## gcvH – Glycine cleavage system H protein, Proteus mirabilis

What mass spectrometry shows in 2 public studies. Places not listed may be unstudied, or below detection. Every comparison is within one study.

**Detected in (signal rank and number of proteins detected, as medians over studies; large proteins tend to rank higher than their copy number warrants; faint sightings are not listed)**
• biofilm (Proteus mirabilis with Escherichia coli with Enterococcus faecalis)  rank 680 of 5700 (1 study)
• biofilm (Proteus mirabilis with Escherichia coli)  rank 690 of 5300 (1 study)
• biofilm (Proteus mirabilis with Enterococcus faecalis)  rank 680 of 5000 (1 study)
• cultured cells  rank 1100 of 1700 (1 study)